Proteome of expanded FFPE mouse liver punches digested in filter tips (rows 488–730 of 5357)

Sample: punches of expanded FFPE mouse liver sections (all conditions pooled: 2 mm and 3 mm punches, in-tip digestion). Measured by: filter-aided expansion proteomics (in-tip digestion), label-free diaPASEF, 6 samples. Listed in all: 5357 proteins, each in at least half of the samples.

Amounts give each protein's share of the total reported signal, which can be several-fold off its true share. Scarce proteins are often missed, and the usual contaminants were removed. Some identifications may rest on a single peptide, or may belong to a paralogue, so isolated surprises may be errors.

GrpE protein homolog 1, mitochondrial (Grpel1): 0.04%; Frataxin, mitochondrial (Fxn): 0.04%; Omega-amidase NIT2 (Nit2): 0.04%; Glutamate--cysteine ligase catalytic subunit (Gclc): 0.04%; Small ribosomal subunit protein uS15 (Rps13): 0.039%; Aldehyde dehydrogenase X, mitochondrial (Aldh1b1): 0.039%; Large ribosomal subunit protein eL21 (Rpl21): 0.039%; T-complex protein 1 subunit theta (Cct8): 0.039%; 26S proteasome non-ATPase regulatory subunit 6 (Psmd6): 0.039%; Glycine dehydrogenase (decarboxylating), mitochondrial (Gldc): 0.039%; Apoptosis-inducing factor 1, mitochondrial (Aifm1): 0.038%; Cytochrome c oxidase subunit 7A2, mitochondrial (Cox7a2): 0.038%; Collagen alpha-1(IV) chain (Col4a1): 0.038%; Cytochrome P450 3A13 (Cyp3a13): 0.038%; Methylcrotonoyl-CoA carboxylase subunit alpha, mitochondrial (Mccc1): 0.038%; Large ribosomal subunit protein eL32 (Rpl32): 0.038%; Complement C3 (C3): 0.038%; Eukaryotic translation initiation factor 3 subunit C (Eif3c): 0.038%; 3-mercaptopyruvate sulfurtransferase (Mpst): 0.038%; Small ribosomal subunit protein RACK1 (Rack1): 0.038%.
Kynurenine 3-monooxygenase (Kmo): 0.037%; Cadherin-5 (Cdh5): 0.037%; Pyrethroid hydrolase Ces2e (Ces2e): 0.037%; Methylmalonyl-CoA mutase, mitochondrial (Mmut): 0.037%; Histone H1.2 (H1-2): 0.037%; Solute carrier organic anion transporter family member 1B2 (Slco1b2): 0.037%; Guanine nucleotide-exchange factor SEC12 (Preb): 0.037%; Dual specificity testis-specific protein kinase 1 (Tesk1): 0.037%; Polyadenylate-binding protein 1 (Pabpc1): 0.037%; T-complex protein 1 subunit beta (Cct2): 0.037%; Stress-induced-phosphoprotein 1 (Stip1): 0.037%; 26S proteasome non-ATPase regulatory subunit 14 (Psmd14): 0.036%; Lon protease homolog, mitochondrial (Lonp1): 0.036%; Ethanolamine-phosphate cytidylyltransferase (Pcyt2): 0.036%; Serine/threonine-protein phosphatase 2A 65 kDa regulatory subunit A alpha isoform (Ppp2r1a): 0.036%; Eukaryotic initiation factor 4A-II (Eif4a2): 0.036%; von Willebrand factor A domain-containing protein 8 (Vwa8): 0.036%; Probable ATP-dependent RNA helicase DDX5 (Ddx5): 0.036%; Filamin-B (Flnb): 0.036%; Beta-ureidopropionase (Upb1): 0.035%.
Proline dehydrogenase 1, mitochondrial (Prodh): 0.035%; Hydroxyacylglutathione hydrolase, mitochondrial (Hagh): 0.035%; T-complex protein 1 subunit gamma (Cct3): 0.035%; 14-3-3 protein beta/alpha (Ywhab): 0.035%; Parkinson disease protein 7 homolog (Park7): 0.035%; Enoyl-CoA hydratase domain-containing protein 3, mitochondrial (Echdc3): 0.035%; U1 small nuclear ribonucleoprotein 70 kDa (Snrnp70): 0.035%; Cytochrome c oxidase subunit NDUFA4 (Ndufa4): 0.035%; Guanidinoacetate N-methyltransferase (Gamt): 0.035%; Endoplasmic reticulum resident protein 44 (Erp44): 0.035%; Large ribosomal subunit protein uL5 (Rpl11): 0.035%; 2-oxoisovalerate dehydrogenase subunit alpha, mitochondrial (Bckdha): 0.035%; ATP-dependent 6-phosphofructokinase, liver type (Pfkl): 0.035%; Farnesyl pyrophosphate synthase (Fdps): 0.034%; Sarcoplasmic/endoplasmic reticulum calcium ATPase 3 (Atp2a3): 0.034%; Glycerate kinase (Glyctk): 0.034%; T-complex protein 1 subunit epsilon (Cct5): 0.034%; Transforming protein RhoA (Rhoa): 0.034%; Heterogeneous nuclear ribonucleoproteins C1/C2 (Hnrnpc): 0.034%; 6-phosphogluconate dehydrogenase, decarboxylating (Pgd): 0.034%.
Coatomer subunit beta' (Copb2): 0.034%; Adrenodoxin, mitochondrial (Fdx1): 0.034%; Receptor expression-enhancing protein 6 (Reep6): 0.034%; Sphingosine-1-phosphate lyase 1 (Sgpl1): 0.034%; Bifunctional coenzyme A synthase (Coasy): 0.034%; 3-beta-hydroxysteroid-Delta(8),Delta(7)-isomerase (Ebp): 0.034%; Coatomer subunit beta (Copb1): 0.033%; V-type proton ATPase catalytic subunit A (Atp6v1a): 0.033%; Eukaryotic translation initiation factor 4E (Eif4e): 0.033%; 26S proteasome regulatory subunit 4 (Psmc1): 0.033%; Pregnancy zone protein (Pzp): 0.033%; Large ribosomal subunit protein eL38 (Rpl38): 0.033%; Heterogeneous nuclear ribonucleoprotein A3 (Hnrnpa3): 0.033%; Flavin-containing monooxygenase 1 (Fmo1): 0.033%; Sarcoplasmic/endoplasmic reticulum calcium ATPase 2 (Atp2a2): 0.033%; Small ribosomal subunit protein uS7 (Rps5): 0.033%; Pyridoxal kinase (Pdxk): 0.033%; Nuclear mitotic apparatus protein 1 (Numa1): 0.033%; Histone H1.5 (H1-5): 0.033%; Mitochondrial 2-oxoglutarate/malate carrier protein (Slc25a11): 0.033%.
Clustered mitochondria protein homolog (Cluh): 0.033%; Acyl-coenzyme A thioesterase 1 (Acot1): 0.033%; Eukaryotic translation initiation factor 4 gamma 1 (Eif4g1): 0.033%; 26S proteasome regulatory subunit 8 (Psmc5): 0.033%; Tubulin beta-2A chain (Tubb2a): 0.033%; Galactose mutarotase (Galm): 0.033%; Gamma-butyrobetaine dioxygenase (Bbox1): 0.033%; Glutathione S-transferase theta-3 (Gstt3): 0.033%; Small ribosomal subunit protein uS8 (Rps15a): 0.033%; DNA mismatch repair protein Msh6 (Msh6): 0.033%; Centromere protein V (Cenpv): 0.033%; Alpha-actinin-1 (Actn1): 0.032%; Peroxisomal 2,4-dienoyl-CoA reductase [(3E)-enoyl-CoA-producing] (Decr2): 0.032%; Carbonic anhydrase 5A, mitochondrial (Ca5a): 0.032%; Adenylate kinase 4, mitochondrial (Ak4): 0.032%; Na(+)/H(+) exchange regulatory cofactor NHE-RF1 (Nherf1): 0.032%; Platelet-activating factor acetylhydrolase IB subunit alpha2 (Pafah1b2): 0.032%; Valine--tRNA ligase (Vars1): 0.032%; Spectrin alpha chain, non-erythrocytic 1 (Sptan1): 0.032%; NADH dehydrogenase [ubiquinone] 1 alpha subcomplex subunit 12 (Ndufa12): 0.032%.
Vacuolar protein sorting-associated protein 35 (Vps35): 0.032%; Dolichyl-diphosphooligosaccharide--protein glycosyltransferase subunit STT3A (Stt3a): 0.032%; Cytochrome b-c1 complex subunit 8 (Uqcrq): 0.032%; Hexokinase-4 (Gck): 0.032%; Peroxiredoxin-2 (Prdx2): 0.032%; Solute carrier family 2, facilitated glucose transporter member 2 (Slc2a2): 0.032%; Small ribosomal subunit protein eS21 (Rps21): 0.032%; Sideroflexin-1 (Sfxn1): 0.032%; Polypyrimidine tract-binding protein 1 (Ptbp1): 0.032%; Epidermal growth factor receptor (Egfr): 0.031%; Acyl-CoA dehydrogenase family member 10 (Acad10): 0.031%; Sodium/potassium-transporting ATPase subunit beta-1 (Atp1b1): 0.031%; Sulfide:quinone oxidoreductase, mitochondrial (Sqor): 0.031%; Isobutyryl-CoA dehydrogenase, mitochondrial (Acad8): 0.031%; Xylulose kinase (Xylb): 0.031%; Fibrinogen beta chain (Fgb): 0.031%; F-actin-capping protein subunit alpha-2 (Capza2): 0.031%; Elongin-A (Eloa): 0.031%; Large ribosomal subunit protein eL20 (Rpl18a): 0.031%; Transmembrane emp24 domain-containing protein 10 (Tmed10): 0.031%.
Citramalyl-CoA lyase, mitochondrial (Clybl): 0.031%; Epiplakin (Eppk1): 0.031%; Glutamate--cysteine ligase regulatory subunit (Gclm): 0.031%; RNA-binding protein 20 (Rbm20): 0.031%; Large ribosomal subunit protein uL15 (Rpl27a): 0.031%; T-complex protein 1 subunit delta (Cct4): 0.031%; 4-aminobutyrate aminotransferase, mitochondrial (Abat): 0.031%; Murinoglobulin-1 (Mug1): 0.031%; Aldehyde dehydrogenase, cytosolic 1 (Aldh1a7): 0.03%; MICOS complex subunit Mic19 (Chchd3): 0.03%; Kynurenine--oxoglutarate transaminase 1 (Kyat1): 0.03%; Bifunctional 3'-phosphoadenosine 5'-phosphosulfate synthase 2 (Papss2): 0.03%; Pyridoxal phosphate homeostasis protein (Plpbp): 0.03%; Glutathione S-transferase Mu 2 (Gstm2): 0.03%; NADH dehydrogenase [ubiquinone] 1 alpha subcomplex subunit 10, mitochondrial (Ndufa10): 0.03%; N(G),N(G)-dimethylarginine dimethylaminohydrolase 1 (Ddah1): 0.03%; Phenazine biosynthesis-like domain-containing protein 2 (Pbld2): 0.03%; Carboxymethylenebutenolidase homolog (Cmbl): 0.03%; Transthyretin (Ttr): 0.03%; T-complex protein 1 subunit alpha (Tcp1): 0.03%.
ATP synthase peripheral stalk subunit F6, mitochondrial (Atp5pf): 0.03%; Trans-1,2-dihydrobenzene-1,2-diol dehydrogenase (Dhdh): 0.03%; Actin-binding LIM protein 1 (Ablim1): 0.03%; Deaminated glutathione amidase (Nit1): 0.03%; Eukaryotic translation initiation factor 5A-1 (Eif5a): 0.03%; Mitochondrial dicarboxylate carrier (Slc25a10): 0.029%; Haloacid dehalogenase-like hydrolase domain-containing protein 3 (Hdhd3): 0.029%; Xanthine dehydrogenase/oxidase (Xdh): 0.029%; NADH dehydrogenase [ubiquinone] 1 alpha subcomplex subunit 8 (Ndufa8): 0.029%; Heterogeneous nuclear ribonucleoprotein L (Hnrnpl): 0.029%; General vesicular transport factor p115 (Uso1): 0.029%; Vesicular integral-membrane protein VIP36 (Lman2): 0.029%; Acyl-protein thioesterase 1 (Lypla1): 0.029%; ADP-ribosylation factor 4 (Arf4): 0.029%; NADP-dependent malic enzyme, mitochondrial (Me3): 0.029%, found in 3 of 6; Dolichyl-diphosphooligosaccharide--protein glycosyltransferase subunit 2 (Rpn2): 0.029%; 26S proteasome non-ATPase regulatory subunit 11 (Psmd11): 0.029%; T-box transcription factor TBX1 (Tbx1): 0.029%; Large ribosomal subunit protein P2 (Rplp2): 0.029%; Proteasome subunit alpha type-4 (Psma4): 0.029%.
Glycerol kinase (Gk): 0.029%; Large ribosomal subunit protein eL30 (Rpl30): 0.028%; 3 beta-hydroxysteroid dehydrogenase/Delta 5-->4-isomerase type 3 (Hsd3b3): 0.028%; 17-beta-hydroxysteroid dehydrogenase type 6 (Hsd17b6): 0.028%; Small ribosomal subunit protein uS9 (Rps16): 0.028%; Nicotinate phosphoribosyltransferase (Naprt): 0.028%; ATP synthase F(0) complex subunit e, mitochondrial (Atp5me): 0.028%; Centrosomal protein of 170 kDa protein B (Cep170b): 0.028%; Antithrombin-III (Serpinc1): 0.028%; Surfeit locus protein 4 (Surf4): 0.028%; Poly(rC)-binding protein 1 (Pcbp1): 0.028%; NAD kinase 2, mitochondrial (Nadk2): 0.028%; Ectonucleoside triphosphate diphosphohydrolase 5 (Entpd5): 0.028%; Asialoglycoprotein receptor 1 (Asgr1): 0.028%; Delta(3,5)-Delta(2,4)-dienoyl-CoA isomerase, mitochondrial (Ech1): 0.028%; L-serine dehydratase/L-threonine deaminase (Sds): 0.028%; Delta-aminolevulinic acid dehydratase (Alad): 0.028%; 26S proteasome non-ATPase regulatory subunit 2 (Psmd2): 0.028%; ATP-dependent RNA helicase A (Dhx9): 0.028%; Threonine synthase-like 2 (Thnsl2): 0.028%.
Selenide, water dikinase 2 (Sephs2): 0.028%; Glutathione synthetase (Gss): 0.028%; Calnexin (Canx): 0.028%; Large ribosomal subunit protein uL13 (Rpl13a): 0.028%; ATP-dependent RNA helicase DDX3X (Ddx3x): 0.027%; Glycerol-3-phosphate acyltransferase 1, mitochondrial (Gpam): 0.027%; Ribosyldihydronicotinamide dehydrogenase [quinone] (Nqo2): 0.027%; Elongation factor 1-beta (Eef1b): 0.027%; T-complex protein 1 subunit eta (Cct7): 0.027%; Large ribosomal subunit protein uL11 (Rpl12): 0.027%; Transaldolase (Taldo1): 0.027%; DnaJ homolog subfamily A member 1 (Dnaja1): 0.027%; Carbonic anhydrase 2 (Ca2): 0.027%; Transmembrane protein 135 (Tmem135): 0.027%; Clathrin light chain A (Clta): 0.027%; Large ribosomal subunit protein eL13 (Rpl13): 0.027%; Copper transport protein ATOX1 (Atox1): 0.027%; Low molecular weight phosphotyrosine protein phosphatase (Acp1): 0.027%; Solute carrier organic anion transporter family member 1A1 (Slco1a1): 0.027%; Cytochrome P450 2C37 (Cyp2c37): 0.027%.
Myosin-1 (Myh1): 0.027%, found in 3 of 6; Methylglutaconyl-CoA hydratase, mitochondrial (Auh): 0.027%; Phosphatidylinositol-3-phosphatase SAC1 (Sacm1l): 0.027%; Fibronectin (Fn1): 0.027%; Bile acid-CoA:amino acid N-acyltransferase (Baat): 0.027%; Glucokinase regulatory protein (Gckr): 0.027%; Oxygen-dependent coproporphyrinogen-III oxidase, mitochondrial (Cpox): 0.027%; Ubiquinone biosynthesis protein COQ9, mitochondrial (Coq9): 0.027%; Cytochrome P450 7B1 (Cyp7b1): 0.027%; Large ribosomal subunit protein eL34 (Rpl34): 0.027%; Stalled ribosome sensor GCN1 (Gcn1): 0.027%; Proteasome subunit beta type-2 (Psmb2): 0.027%; Small ribosomal subunit protein eS27-like (Rps27l): 0.026%; Non-selective voltage-gated ion channel VDAC1 (Vdac1): 0.026%; F-box only protein 46 (Fbxo46): 0.026%; Vesicle transport protein SEC20 (Bnip1): 0.026%, found in 5 of 6; 3'(2'),5'-bisphosphate nucleotidase 1 (Bpnt1): 0.026%; ADP-ribosylation factor 1 (Arf1): 0.026%; Cytochrome P450 2J5 (Cyp2j5): 0.026%; Protein transport protein Sec24A (Sec24a): 0.026%.
26S proteasome regulatory subunit 6A (Psmc3): 0.026%; Coatomer subunit gamma-1 (Copg1): 0.026%; AP-2 complex subunit alpha-2 (Ap2a2): 0.026%; Cytochrome P450 2A5 (Cyp2a5): 0.026%; Aromatic-L-amino-acid decarboxylase (Ddc): 0.026%; Mannosyl-oligosaccharide glucosidase (Mogs): 0.026%; Large ribosomal subunit protein uL6 (Rpl9): 0.026%; LIM and SH3 domain protein 1 (Lasp1): 0.026%; Proliferation-associated protein 2G4 (Pa2g4): 0.026%; Small nuclear ribonucleoprotein Sm D3 (Snrpd3): 0.026%; 2-Hydroxyacid oxidase 1 (Hao1): 0.026%; Heterogeneous nuclear ribonucleoprotein F (Hnrnpf): 0.026%; Mitochondrial proton/calcium exchanger protein (Letm1): 0.026%; Cofilin-1 (Cfl1): 0.026%; Large ribosomal subunit protein eL28 (Rpl28): 0.026%; Sideroflexin-2 (Sfxn2): 0.026%; NADH dehydrogenase [ubiquinone] iron-sulfur protein 2, mitochondrial (Ndufs2): 0.026%; WD repeat-containing protein 1 (Wdr1): 0.026%; Peptidyl-prolyl cis-trans isomerase FKBP4 (Fkbp4): 0.026%; NADH dehydrogenase [ubiquinone] 1 subunit C2 (Ndufc2): 0.026%.
6-phosphogluconolactonase (Pgls): 0.025%; Actin-related protein 2/3 complex subunit 3 (Arpc3): 0.025%; Tetratricopeptide repeat protein 39C (Ttc39c): 0.025%.